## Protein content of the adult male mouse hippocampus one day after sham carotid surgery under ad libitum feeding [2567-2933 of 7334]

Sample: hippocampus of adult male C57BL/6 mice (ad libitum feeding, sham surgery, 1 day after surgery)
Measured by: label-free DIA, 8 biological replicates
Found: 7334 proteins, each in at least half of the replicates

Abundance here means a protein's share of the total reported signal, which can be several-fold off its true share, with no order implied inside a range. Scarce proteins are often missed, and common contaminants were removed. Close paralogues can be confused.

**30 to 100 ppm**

2410002F23Rik
Abcb8
Abhd14b
Abl2
Ablim1
Acan
Acss2
Adcyap1r1
Afdn
Aida
Ak2
Akt1
Aldoart2
Ankfy1
Anln
Ap3m1
Apeh
Apod
Arfgef3
Arhgap23
Arhgap32
Arhgap35
Arhgef11
Arhgef12
Arl2
Atg2b
Atxn2
Bag5
Bcs1l
Bola2
Brk1
Btbd8
Btf3l4
C1ql3
Cacna1a
Cadps2
Calu
Camkk2
Camsap1
Camsap2
Ccar1
Ccdc51
Ccsap
Cdc42bpa
Cdc42ep4
Cdc5l
Cdk14
Cdk17
Celf5
Cep170
Cetn2
Cfap36
Chmp1b2
Chmp4b
Chmp7
Clcn4
Clcn6
Clic4
Clns1a
Clstn1
Cmtm5
Cnot1
Cnot10
Cnr1
Cntfr
Coa3
Copg2
Cops7b
Coq3
Cox7a2
Cpd
Cpsf7
Crbn
Cryzl1
Cryzl2
Csk
Cstf2
Ctnnd1
Ctps2
Cul4b
Cyp2d22
Daam1
Dcaf7
Dek
Derl1
Dgkd
Dguok
Dis3l2
Dmac2l
Dmd
Dnajb1
Dnajb11
Dnajb6
Dock3
Dr1
Dynlrb1
Ebp
Eci2
Ecpas
Efl1
Efnb3
Eif1
Eif2a
Eif2b3
Eif3d
Eif3k
Eif3m
Eif5b
Emc3
Eml1
Endog
Eps15
Esyt1
Ewsr1
Exoc6
Exosc2
Fads1
Fads2
Fam171a2
Fam81a
Fbxo22
Fbxo3
Fbxo7
Fcsk
Fgf1
Fgg
Flii
Fnbp1
Fundc1
Fundc2
Fxr1
Galk1
Galk2
Galnt17
Gas2l1
Gfer
Gfod1
Glb1
Gldc
Glg1
Gmppa
Gnal
Gng3
Gorasp2
Gpsm1
Grin2d
Has1
Hdhd3
Hectd4
Hid1
Hint3
Homer3
Hscb
Hspa12b
Hspa13
Hspb1
Hypk
Idi1
Ift22
Iglon5
Ildr2
Inf2
Inpp5a
Ipo4
Iqsec3
Isca1
Islr2
Itm2b
Katnal1
Kcnmb4
Kctd4
Kif3a
Kif3b
Lama5
Lamp2
Lig4
Limd2
Lman1
Lman2l
Lnpep
Lpgat1
Lrfn1
Lrpap1
Lsm4
Magoh
Map7
Mapk8
Mbnl2
Mboat7
Mertk
Micu1
Mlf2
Mobp
Mpc1
Mrps17
Mrps23
Mrps27
Mrtfb
Msi2
Msn
Msra
Msrb2
mt-Nd2
mt-Nd3
Mtmr9
Mtss2
Naa35
Napepld
Ncoa5
Ncstn
Ndufb2
Nmt2
Nop58
Npc2
Nploc4
Nxph1
Osbpl10
Osbpl9
Oscp1
Pbdc1
Pcdhgc5
Pcsk2
Pde4a
Pdp1
Pef1
Pfdn4
Pfdn5
Pgam2
Pgam5
Pgs1
Pi4k2a
Pik3r4
Pitpnc1
Pitrm1
Plcb3
Plcd1
Plcg1
Plekha5
Plxnb2
Pnpt1
Ppp1r13b
Ppp1r14a
Ppp1r1a
Ppp2r2d
Pqbp1
Prkaa1
Prkaa2
Prom1
Psd
Psmb7
Ptbp1
Ptdss1
Ptpre
Ptprg
Ptrh2
Qars1
Rab30
Rab9a
Rae1
Ranbp2
Rangap1
Raph1
Rbm25
Rbm8a
Rbp1
Rcc1
Rcc2
Reep1
Reps1
Reps2
Rfk
Rims2
Rmc1
Rnf126
Rpe
Rps15
Rps6ka2
Rptor
Rtn4ip1
Rundc3a
Sacs
Sap18
Scfd1
Sec11a
Sec23ip
Serpina3k
Serpine2
Sf3a3
Sgsm1
Sgtb
Sh2b1
Sh2d5
Sh3gl3
Sh3kbp1
Shisa4
Sipa1l3
Slc23a2
Slc24a4
Slc25a36
Slc25a42
Slc2a13
Slc4a3
Slc9a6
Slitrk5
Smarcc2
Smchd1
Smpd1
Snap29
Snx17
Spag9
Spcs2
Sphk2
Spryd7
Sqor
Sqstm1
Srgap2
Srp14
Ssbp1
Stard7
Stat3
Stk4
Stt3b
Stx17
Stxbp3
Sumo1
Supv3l1
Syne1
Synrg
Taok1
Taok2
Tars3
Tbc1d17
Tbcd
Tcp11l1
Tenm4
Tgm2
Thumpd1
Tiam2
Timm23
Tm9sf3
Tm9sf4
Tmed4
Tmem126a
Tmem132b
Tmem14c
Tomm7
Tpm4
Trappc10
Trappc2l
Trim46
Trnt1
Txn2
Txndc9
Ubap2l
Ube2d1
Ube2r2
Ubl4a
Urod
Usp10
Vcam1
Vps16
Vps33b
Vps36
Wnk2
Xpnpep3
Zer1
Znrd2